**NDRG1 (N-myc downstream regulated 1), Chlorocebus sabaeus**

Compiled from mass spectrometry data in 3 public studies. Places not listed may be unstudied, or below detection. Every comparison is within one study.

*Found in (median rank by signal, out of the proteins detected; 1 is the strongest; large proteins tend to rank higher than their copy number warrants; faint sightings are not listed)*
• Vero E6 cells (Chlorocebus sabaeus with Severe acute respiratory syndrome coronavirus 2)  rank 1000 of 5300 (2 studies, 500 to 1500)
• Vero E6 cells  rank 1900 of 6100 (1 study)
• COS-7 cells  rank 5300 of 7900 (1 study)